## SFXN3 – Sidoreflexin, Gallus gallus

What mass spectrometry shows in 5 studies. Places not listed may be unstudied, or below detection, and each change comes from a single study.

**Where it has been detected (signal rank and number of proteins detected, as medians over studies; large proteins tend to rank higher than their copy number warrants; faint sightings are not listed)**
brain | #1200 of 6300 (1 study)
chondrogenic micromass culture | #3000 of 5900 (1 study)
liver | #2900 of 5300 (1 study)
DT40 cells | #3600 of 6100 (1 study)

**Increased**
day 15 vs day 1 of chondrogenic culture [chondrogenic micromass cultures from chicken embryonic limb bud chondroprogenitor cells]: 6.6-fold (n=3)
day 6 vs day 1 of chondrogenic culture [chondrogenic micromass cultures from chicken embryonic limb bud chondroprogenitor cells]: 4.2-fold (n=3)

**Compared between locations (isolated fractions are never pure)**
migrasomes (collagen) vs cell body [Gallus gallus embryo cells]: 1.9-fold higher (n=3)
migrasomes (trypsin) vs cell body [Gallus gallus embryo cells]: 2.3-fold higher (n=2)